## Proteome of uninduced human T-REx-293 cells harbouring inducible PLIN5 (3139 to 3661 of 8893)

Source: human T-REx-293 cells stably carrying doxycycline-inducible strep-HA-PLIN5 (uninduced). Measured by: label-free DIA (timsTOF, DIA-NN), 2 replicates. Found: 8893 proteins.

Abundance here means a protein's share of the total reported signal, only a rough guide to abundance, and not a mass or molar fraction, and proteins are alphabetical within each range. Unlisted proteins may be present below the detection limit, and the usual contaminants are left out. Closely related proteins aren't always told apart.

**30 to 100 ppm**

* AASS
* ABCA3
* ABCC1
* ABCC4
* ACBD5
* ADAM10
* AHCTF1
* AIDA
* AKAP1
* AKT1S1
* AKT2
* ALG1
* ALG8
* ALG9
* ALKBH2
* ANAPC1
* ANAPC5
* ANAPC7
* ANK3
* ANKLE2
* ANKRD17
* ANKZF1
* ANLN
* ANXA4
* APOOL
* ARHGAP35
* ARHGEF1
* ARHGEF10
* ARHGEF26
* ARID2
* ARIH2
* ARMC1
* ASAH1
* ASB6
* ASCC2
* ASF1B
* ASPSCR1
* ATAD5
* ATF7IP2
* ATG4B
* ATP13A1
* ATRIP
* AURKA
* B4GALT7
* BAG1
* BCKDHB
* BCOR
* BLM
* BLOC1S3
* BMI1
* BMP2K
* BOD1L1
* BORCS5
* BSDC1
* BUB1B
* BUD23
* C1orf122
* C1orf52
* C5orf22
* C9orf78
* CA8
* CAMK1
* CAPN7
* CASP2
* CAVIN1
* CCDC59
* CCNK
* CCZ1B/CCZ1
* CD44
* CD46
* CDC16
* CDC20
* CDC45
* CDC6
* CDCA5
* CDCA8
* CDK12
* CDK2AP1
* CDK5
* CDYL
* CHCHD1
* CHML
* CHRAC1
* CLCC1
* CLGN
* CNNM3
* CNOT11
* CNOT2
* CNOT9
* COG7
* COQ3
* COQ9
* COTL1
* CPSF2
* CRCP
* CRLF3
* CSNK1D/CSNK1E
* CTCF
* CTDSPL2
* CTPS2
* CTR9
* CTSZ
* CTU2
* CUL5
* CUX1
* CWC27
* CYB5A
* DAP
* DBT
* DCAF1
* DCAF13
* DCK
* DCP1A
* DCPS
* DCTN3
* DCTN6
* DDA1
* DDB2
* DDX11L8/DDX12P
* DEGS1
* DHODH
* DHX33
* DHX57
* DICER1
* DLGAP5
* DNAJC1
* DNAJC3
* DOCK11
* DPH1
* DPH5
* DPY19L3
* DPYSL4
* DSN1
* DUS2
* DUS3L
* EFCAB5
* EFNB2
* EHMT1
* EPCAM
* EPDR1
* EPN1
* EPS8
* ERBIN
* ERCC4
* ERGIC1
* ESF1
* EXD2
* EXOC2
* EXOC4
* FAH
* FAHD2B/FAHD2A
* FAM107B
* FAM120B
* FAM136A
* FAM234B
* FAM83G
* FASTKD5
* FIG4
* FILIP1
* FLAD1
* FN1
* FNBP1L
* FOXRED1
* GABARAP
* GALNT3
* GALNT7
* GCC1
* GCLC
* GET4
* GINS4
* GLE1
* GLYR1
* GMPPB
* GNE
* GNPAT
* GOLGA2
* GPAT4
* GPHN
* GPR180
* GRIPAP1
* GRK6
* GRPEL2
* GTF2H2C
* GTF3C2
* GXYLT1
* HAUS6
* HDHD2
* HERC1
* HEXA
* HGS
* HINT2
* HIP1
* HMBS
* HMCES
* HSD17B11
* HSDL1
* IFIT5
* IFRD1
* IFT27
* IFT88
* IKBKG
* ILK
* INCENP
* ING5
* INTS11
* INTS3
* IRAK1
* ISCA1
* ISG20L2
* ITCH
* ITGA5
* ITPK1
* ITPR1
* JADE3
* JMJD6
* JUN
* KCT2
* KDM3B
* KIAA1143
* KIAA1586
* KNL1
* KPNA5/KPNA6/KPNA1
* L1RE1
* LAMTOR2
* LANCL2
* LIN28B
* LLGL1
* LMCD1
* LNPK
* LSM14B
* LSM6
* LYRM2
* LZTFL1
* MAD1L1
* MAEA
* MALT1
* MAP1S
* MAP2K3
* MAP2K4
* MAP3K20
* MAP4K5
* MAP7D3
* MARK2
* MCRIP2
* MCU
* MECP2
* MEN1
* METTL1
* METTL13
* MGME1
* MINDY3
* MOSPD2
* MPP1
* MPZL1
* MRPL18
* MRPL33
* MRPL54
* MRPS10
* MRPS17
* MRPS5
* MT-ATP8
* MT-ND1
* MTCH1
* MTFP1
* MTMR1
* MTOR
* MTPAP
* MYH16
* MYLK3
* MZT2B/MZT2A
* NACC1
* NAGK
* NARS2
* NBEA
* NCAM1
* NCDN
* NCOR1
* NDUFB1
* NELFCD
* NIBAN1
* NISCH
* NMD3
* NOM1
* NOMO2
* NSD1
* NTHL1
* NUDCD1
* NUDT12
* NUDT16
* NUDT16L1
* NUSAP1
* OGA
* ORC3
* ORC6
* ORMDL1
* OTUD6B
* OTULIN
* OXNAD1
* P3H3
* PALLD
* PARD3
* PARL
* PAXBP1
* PAXX
* PCCA
* PCLO
* PCYT1A
* PDCL
* PDCL3
* PDK3
* PDSS1
* PEA15
* PEX11B
* PGGT1B
* PHF8
* PHKA1
* PHPT1
* PI4KA
* PIAS4
* PIEZO1
* PIH1D1
* PITPNA
* PKP2
* PMM1
* PNPO
* POLA2
* POLD3
* POLE
* POLG
* POLR2G
* PPIC
* PPIL2
* PPIL3
* PPM1F
* PPOX
* PPP1R14B
* PPP1R14C
* PPP2R1B
* PPP2R5E
* PPP4R1
* PPP4R3A
* PPP4R3B
* PPP6C
* PPP6R1
* PPT2
* PRKAA2
* PRKACB
* PRKAR2B
* PRKCA
* PRKG1
* PRMT3
* PRR3
* PSME3IP1
* PTGR3
* PTPRG
* PYCR1
* QSOX2
* QTRT2
* RAB11FIP1
* RAB34
* RAB3GAP2
* RAB8B
* RAD18
* RANBP9
* RAP2C
* RBM19
* RBM27
* RBM33
* RBMS1
* RBMXL1
* RCC1L
* RDH13
* REPIN1
* REXO2
* RIC8A
* RMDN1
* RNASEH2B
* RNGTT
* ROCK2
* RPL36AL
* RPS6KB1
* RPUSD2
* RRP36
* RSRC2
* RTF1
* RUFY1
* RUNX1
* S100A13
* SARM1
* SATB1
* SCAF11
* SCAMP1
* SCLY
* SCO1
* SCYL1
* SDC2
* SDSL
* SEL1L
* SELENOH
* SELENOK
* SELENOO
* SELENOT
* SEPTIN6
* SFT2D3
* SH3BGRL
* SH3GL2
* SHOC2
* SHPK
* SIN3A
* SIRT5
* SLC16A7
* SLC25A17
* SLC25A21
* SLC30A7
* SLC35A4
* SMAD4
* SMARCA1
* SMARCAD1
* SMC6
* SMG7
* SMIM12
* SNCA
* SNUPN
* SNX10
* SNX17
* SPAG5
* SPATS2L
* SPECC1
* SPEN
* SPTLC2
* SRCAP
* SRXN1
* STAG1
* STEAP3
* STIM1
* STRN
* STX16
* STXBP2
* SUN1
* SUZ12
* SYNGR2
* TAF7
* TAF9/TAF9B
* TARBP1
* TARBP2
* TDP1
* TEX264
* THG1L
* TIA1
* TIMELESS
* TIMM10
* TKFC
* TMED1
* TMED3
* TMED8
* TMEM106B
* TMEM167A
* TMEM192
* TMEM30A
* TMEM41B
* TOE1
* TOR1B
* TP53BP2
* TPRKB
* TRAF3
* TRAM1
* TRAPPC4
* TRAPPC5
* TRIM13
* TRIM2
* TRIM26
* TSPYL1
* TSSC4
* TTC7A
* TTF2
* TXNL4A
* UBE2G1
* UBE2G2
* UBE2H
* UBE3A
* UBE3C
* UBQLN1
* UBR2
* UBR5
* UBXN6
* UGT8
* URB1
* URB2
* USP16
* USP24
* USP36
* VASP
* VMA21
* VPS13C
* VPS16
* VPS18
* VPS4A
* VPS52
* VTI1B
* WAPL
* WDR11
* WDR33
* WDR41
* WDR45B
* WDR55
* WDR6
* WDR70
* WRNIP1
* XPNPEP3
* YIF1A
* YIPF3
* YIPF6
* ZC3H11B/ZC3H11A
* ZCCHC8
* ZDHHC6
* ZFHX4
* ZNF318
* ZNF428
* ZNF585A
* ZNF687
* ZNF717
* ZNF830
* ZZEF1